XP_003122046.1 – Golgi-associated plant pathogenesis-related protein 1, Sus scrofa

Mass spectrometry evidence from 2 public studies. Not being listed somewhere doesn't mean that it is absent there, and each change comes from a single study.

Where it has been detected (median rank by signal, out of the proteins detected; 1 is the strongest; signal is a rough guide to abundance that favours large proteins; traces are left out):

  muscle satellite cells [#610 of 2700 (1 study)]
  skeletal muscle [#1200 of 2100 (1 study)]
  skeletal muscle (thigh) [#1200 of 1700 (1 study)]